**Putative helicase (SAUSA300_2431), Staphylococcus aureus**

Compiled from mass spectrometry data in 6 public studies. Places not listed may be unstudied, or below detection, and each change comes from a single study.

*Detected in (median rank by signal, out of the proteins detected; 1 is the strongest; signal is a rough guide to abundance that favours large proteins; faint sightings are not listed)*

• cultured cells  #810 of 1500 (5 studies, 460 to 1000)

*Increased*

• growth in milk vs growth on BHI [Staphylococcus aureus JE2 (MRSA) cultures grown on agar]: 1.7-fold (n=5)
• growth in milk vs growth on bovine serum [Staphylococcus aureus JE2 (MRSA) cultures grown on agar]: 2.1-fold (n=5)